MGAL_10B033177 (Large ribosomal subunit protein uL30), Mytilus galloprovincialis

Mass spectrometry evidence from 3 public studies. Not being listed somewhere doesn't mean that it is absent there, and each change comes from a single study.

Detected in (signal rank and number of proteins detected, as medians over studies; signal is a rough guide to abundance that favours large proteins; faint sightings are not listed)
* hemocytes	no. 200 of 1100 (1 study)
* gill	no. 470 of 3600 (1 study)
* oocytes	no. 410 of 2700 (1 study)